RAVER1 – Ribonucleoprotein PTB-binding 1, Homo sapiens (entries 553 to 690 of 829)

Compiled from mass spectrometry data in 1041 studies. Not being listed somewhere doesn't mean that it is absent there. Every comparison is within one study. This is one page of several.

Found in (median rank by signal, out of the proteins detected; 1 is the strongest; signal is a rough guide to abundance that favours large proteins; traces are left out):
fibroblasts — rank 3500 of 7300 (3 studies, 2200 to 3900)
foreskin fibroblasts — rank 3400 of 7200 (1 study)
KGN cells — rank 2700 of 4600 (2 studies, 2100 to 3400)
WM239A cells — rank 3500 of 7200 (1 study)
ovarian carcinoma — rank 2700 of 4400 (1 study)
fibroblasts (Homo sapiens with Murine respirovirus) — rank 3500 of 7300 (1 study)
organotypic epidermis — rank 3400 of 6700 (1 study)
luminal progenitor cells — rank 3200 of 5800 (1 study)
cardiac fibroblasts — rank 2600 of 3900 (1 study)
urothelial tumoroids — rank 2600 of 3800 (1 study)
hepatic stellate cells — rank 3400 of 6400 (1 study)
pluripotent stem cell-derived neurons — rank 2700 of 4100 (1 study)
HFFF-TERT fibroblasts (Homo sapiens with Human betaherpesvirus 5) — rank 3500 of 7000 (2 studies, 3000 to 4000)
placenta barrier model — rank 3500 of 7000 (1 study)
143B cells — rank 2900 of 4500 (1 study)
aortic smooth muscle cells — rank 3100 of 5300 (1 study)
induced neurons — rank 3500 of 6700 (4 studies, 2200 to 3700)
bronchoalveolar lavage fluid — rank 2900 of 4600 (1 study)
exocrine pancreas — rank 3300 of 5800 (2 studies, 3200 to 3400)
pancreatic tumor — rank 3800 of 7600 (1 study)
double-positive cells — rank 3300 of 5800 (1 study)
iPSC-derived midbrain dopaminergic neurons — rank 3600 of 6800 (2 studies, 3200 to 4000)
lung microvascular endothelial cells — rank 3000 of 4600 (1 study)
exocrine pancreas parenchyma — rank 3400 of 5900 (1 study)
metastatic pancreatic ductal adenocarcinoma tumor — rank 3700 of 7000 (1 study)
valve interstitial cells — rank 3900 of 7600 (1 study)
K029A cells — rank 3700 of 6600 (1 study)
retinal pigment epithelium — rank 3800 of 7100 (1 study)
HPNE cells — rank 3200 of 4900 (1 study)
high-grade glioma — rank 3100 of 4600 (1 study)
dentate gyrus — rank 3200 of 4900 (1 study)
urinary bladder — rank 3100 of 4600 (1 study)
AGS cells — rank 3300 of 5300 (3 studies, 3300 to 3400)
pelvis — rank 3400 of 5400 (1 study)
head and neck squamous cell carcinoma tumor — rank 4500 of 9200 (1 study)
neurons — rank 3500 of 5800 (1 study)
fibroblasts (Homo sapiens with Human betaherpesvirus 5) — rank 3900 of 6900 (1 study)
skin — rank 3200 of 4700 (3 studies, 2000 to 3600)
breast — rank 3800 of 6600 (2 studies, 3000 to 4700)
1BR3-hTERT cells — rank 4100 of 7400 (1 study)
LNCaP AI cells — rank 4000 of 6700 (1 study)
tumor — rank 3800 of 6200 (1 study)
proximal tubular epithelial cells — rank 3900 of 6400 (1 study)
liver — rank 4100 of 7000 (3 studies, 2000 to 4800)
astrocytes (Homo sapiens with Human immunodeficiency virus 1 with Severe acute respiratory syndrome coronavirus 2) — rank 3700 of 5600 (1 study)
HFFF2 cells — rank 4100 of 6700 (1 study)
2-cell embryo — rank 4000 of 6100 (1 study)
astrocytes — rank 3800 of 5600 (1 study)
astrocytes (Homo sapiens with Severe acute respiratory syndrome coronavirus 2) — rank 3800 of 5600 (1 study)
N/TERT-1 keratinocytes — rank 4300 of 6900 (1 study)
HFFF2 cells (Homo sapiens with Human betaherpesvirus 5) — rank 4400 of 6800 (1 study)
iPSC-derived dopaminergic neurons — rank 5300 of 8800 (1 study)

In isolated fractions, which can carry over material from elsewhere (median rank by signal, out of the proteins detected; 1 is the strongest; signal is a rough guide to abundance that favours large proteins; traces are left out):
MIA PaCa-2 cells, cell surface — rank 120 of 1300 (1 study)
HEK293F cells, nucleus — rank 320 of 5100 (1 study)
SHEP21N cells, membranes — rank 320 of 3200 (1 study)
PANC-1 cells, cell surface — rank 240 of 1400 (1 study)
HEK293T cells, gel filtration complex fractions — rank 240 of 1500 (1 study)
P493-6 cells, membranes — rank 340 of 2700 (1 study)
HCT116 cells, nucleus — rank 460 of 3500 (3 studies, 380 to 970)
HEK293 cells, chromatin — rank 530 of 4500 (1 study)
SU-DHL-5 cells, chromatin — rank 460 of 3400 (1 study)
HAP1 cells, nucleus — rank 410 of 2400 (1 study)
MDS-L cells, nucleus — rank 410 of 2400 (1 study)
KBM-7 cells, chromatin — rank 500 of 3200 (1 study)
fibroblasts, nucleus (Homo sapiens with Murine respirovirus) — rank 800 of 6600 (1 study)
pancreatic cancer cell lines, nucleus — rank 540 of 2800 (1 study)
HL-60 cells, nucleus — rank 390 of 1300 (1 study)
KU812 cells, RNA-binding proteome — rank 400 of 1400 (1 study)
fibroblasts, nucleus — rank 930 of 6600 (1 study)
MDA-MB-231 cells, nucleus — rank 860 of 4600 (1 study)
HD-MB03 cells, nucleus — rank 590 of 2200 (1 study)
U2OS cells, microtubule-enriched residue — rank 730 of 2800 (1 study)
NGP cells, plasma membrane — rank 1000 of 5500 (1 study)
HEK293 cells, nucleoplasm — rank 990 of 3700 (2 studies, 880 to 1100)
PNT2 cells, membranes — rank 900 of 3000 (1 study)
iPSC-derived cardiac fibroblast matrix, decellularized extracellular matrix — rank 1400 of 5700 (1 study)
naive pluripotent stem cells, chromatin — rank 1400 of 5600 (1 study)
foreskin fibroblasts, nucleus — rank 1300 of 4500 (1 study)
HEK293 cells, soluble fraction — rank 1300 of 4300 (1 study)

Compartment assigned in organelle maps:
nucleus — U2OS cells, NCI-H1568 cells, NCI-H1975 cells, NCI-H2009 cells, HEK293 cells, SGBS preadipocytes
nucleosol — HCC827 cells, NCI-H322 cells

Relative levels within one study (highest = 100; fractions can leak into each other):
haematopoietic and lymphoid cancer cell lines 100, prostate cancer cell lines 47, bone cancer cell lines 45, large intestine cancer cell lines 41, down to thyroid cancer cells 17
haematopoietic and lymphoid cancer cell lines 100, bone cancer cell lines 62, prostate cancer cell lines 57, large intestine cancer cell lines 54, down to thyroid cancer cells 29
HCC1187 cells 100, MCF7 cells 85, HCC70 cells 75, LCC2 cells 74, down to SK-BR-3 cells 56
MDA-MB-468 cells 100, MDA-MB-453 cells 75, HCC2157 cells 74, HCC1599 cells 68, down to SUM185PE cells 49
Kupffer cells 100, liver sinusoidal endothelial cells 51, hepatic stellate cells 30, hepatocytes 5
Caki-1 cells 100, ECRF24 cells 85, A-498 cells 76, ACHN cells 70, down to Caki-2 cells 26
NB4 cells 100, UT-7 cells 78, EOL-1 cells 42, HEL92.1.7 cells 41, down to HL-60 cells 16
A375 cells 100, RPMI-7951 cells 62, SK-MEL-1 cells 58, G-361 cells 57, down to SK-MEL-3 cells 35
KYSE-270 cells 100, COR-L24 cells 51, SU.86.86 cells 35, TT cells 27
2102Ep cells 100, embryonic stem cells 76, foreskin fibroblasts 16
PNT2 cells membranes 100, Caco-2 cells membranes 29, SK-BR-3 cells membranes 18
PH5CH hepatocytes 100, HepG2 cells 96, Hep3B cells 94, Huh7 cells 79, down to HuH-6 cells 39
NCI-H1975 cells 100, K562 cells 84, Jurkat cells 60, A431 cells 57, down to BLM cells 39
MIA PaCa-2 cells 100, Panc 10.05 cells 98, PANC-1 cells 89, HPAC cells 51, down to AsPC-1 cells 39
K562 cells 100, HEK293 cells 75, A549 cells 43, MCF7 cells 40, down to LNCaP cells 15
PH5CH-LTm cells 100, PH5CM-LTb1 cells 99, PH5CH cells 96, HepG2 cells 93, down to Huh-6 cells 37
MOLM-16 cells 100, K562 cells 27, NOMO-1 cells 24

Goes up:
surgically resected breast tissue from patients with triple-negative breast cancer; triple-negative breast tumor vs matched adjacent non-tumor tissue: 2.2x (n=9)
colorectal adenocarcinoma tissue of colorectal cancer patients vs colonic mucosa of colorectal cancer patients; colorectal adenocarcinoma vs matched benign colonic mucosa: 1.5x (n=15)
microdissected parenchymal regions of pancreas from pancreatic ductal adenocarcinoma patients; neoplastic parenchyma vs histologically healthy acinar parenchyma: 2.1x (n=9)
crude chromatin fraction of human HEK293 cells; heat shock vs control: 2.8x (n=3)
crude chromatin fraction of human HEK293 cells; heat shock followed by recovery vs control: 2.4x (n=3)
human HEK293 wild-type cells; hypoxia (1% O2, 1 week) vs normoxia (21% O2): 2x (n=3)
human induced pluripotent stem cells 201B7 vs human dermal fibroblasts HDF1388 in culture; iPSC 201B7 vs parental dermal fibroblasts: 3.2x (n=3)
intestinal biopsies (ileum or colon) from newly diagnosed, treatment-naive patients and healthy controls; Crohn's disease vs healthy control: 1.6x (n=67)
human Ff-I01 iPSCs differentiated into hepatocyte-like cells in 2D culture; day 7 of differentiation vs day 0 iPSCs: 1.5x (n=3)
human Jurkat T cells; activation for 6 h vs unstimulated: 1.8x (n=3)
human K029A melanoma cells; chronic BRAF-inhibitor resistant vs parental, both DMSO-treated: 1.8x (n=3)
formalin-fixed paraffin-embedded liver tissue from patients with hepatocellular carcinoma; lymphocyte-rich hepatocellular carcinoma vs adjacent normal tissue: 2.4x (n=13)
formalin-fixed paraffin-embedded pancreas tissue from people; acinar cell carcinoma vs normal: 2.2x (n=9)
formalin-fixed paraffin-embedded pancreas tissue from people; pancreatoblastoma vs normal: 2x (n=9)
formalin-fixed paraffin-embedded pancreas tissue from people; pancreatic ductal adenocarcinoma vs normal: 1.6x (n=9)
culture supernatant of human U937 cells; TNF plus Smac mimetic plus IDN-6556 (7 h) vs untreated: quantified only in necroptosis 7h (n=4)
tissue-engineered human veins; reconditioning with whole blood vs decellularized: 1.8x (n=15)

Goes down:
human A549 lung carcinoma cells; PRDX6 knockdown vs control siRNA, both with 4 Gy ionizing radiation: 1.8x (n=3)
human ASC/TERT1 adipose-derived mesenchymal stem cells carrying a control shRNA vector; osteogenic induction for 14 days vs growth medium (day 0), control shRNA cells: 1.5x (n=3)
brain organoids derived from human induced pluripotent stem cells; prototypic OROV BeAn infection vs mock: 3.2x (n=3)
brain organoids derived from human induced pluripotent stem cells; novel reassortant OROV infection vs mock: 3.2x (n=3)
human cerebral organoids derived from stem cells; day 70 vs day 0 of differentiation: 1.3x (n=4)
human cerebral organoids derived from stem cells; day 120 vs day 0 of differentiation: 1.3x (n=4)
10-week cortical organoids differentiated from human induced pluripotent stem cells vs human induced pluripotent stem cells (UCLiOO017-A-1 line); cortical organoids (IDMA medium) vs undifferentiated iPSCs: 10x (n=3)
cultured human cells; covalent PIN1 inhibitor CL41 vs DMSO: 1.3x (n=2)
adipocytes differentiated in culture from stromal vascular fraction cells of human subcutaneous adipose tissue; rosiglitazone vs solvent control: 1.6x (n=7)
patient-derived GNS166 glioma stem cells; 5 µM DDI199 (48 h) vs untreated: 4.3x (n=3)
patient-derived GNS166 glioma stem cells cultured as adherent neural stem cell cultures; 5 µM FRB44 vs untreated: 3x (n=4)
patient-derived GNS166 glioma stem cells cultured as adherent neural stem cell cultures; 5 µM FRB56 vs untreated: 2.5x (n=4)
human HEK293T cells; MG132 vs DMSO in complete medium: 1.6x (n=4)
human HFFF-TERT telomerase-immortalised foreskin fibroblasts; MVA infection (12 h) vs mock-infected: 1.4x (n=2)
human HFFF-TERT telomerase-immortalised foreskin fibroblasts; MVA infection (18 h) vs mock-infected: 1.5x (n=2)
human HFFF-TERT telomerase-immortalised foreskin fibroblasts; MVA infection with cytosine arabinoside (18 h) vs mock-infected: 1.5x (n=2)
human HL-60 acute myeloid leukemia cells; venetoclax-azacitidine resistant subline vs parental: 2.9x (n=4)
human HT-1080 fibrosarcoma cells; miR-940 overexpression vs control pre-miR transfection: quantified only in control miR (n=4)
human Huh7 hepatoma cells; MERS-CoV infection (24 h) vs mock: 1.3x (n=3)
human imBMEP-A immortalized bone marrow erythroid progenitor cells; day 7 vs day 0 of differentiation: 2.1x (n=8)
NP-40-insoluble fraction of human IMR90 lung fibroblasts; replicative senescent vs proliferative: 1.7x (n=4)
NP-40-insoluble fraction of human IMR90 lung fibroblasts; replicative senescent vs proliferative, both ATP-supplemented: 1.7x (n=4)
total lysate of human IMR90 lung fibroblasts; replicative senescent vs proliferative: 1.5x (n=4)